**Aedes aegypti CCT-epsilon (5572071)**

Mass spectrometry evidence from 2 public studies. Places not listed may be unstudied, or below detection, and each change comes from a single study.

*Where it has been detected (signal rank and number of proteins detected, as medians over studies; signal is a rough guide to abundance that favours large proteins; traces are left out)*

• testis (Aedes aegypti with Wolbachia pipientis) — no. 200 of 2400 (1 study)
• embryo (Aedes aegypti with Wolbachia pipientis) — no. 180 of 1000 (1 study)
• Aag-2 cells — no. 250 of 1400 (1 study)
• Aag-2 cells (Aedes aegypti with Chikungunya virus) — no. 240 of 1300 (1 study)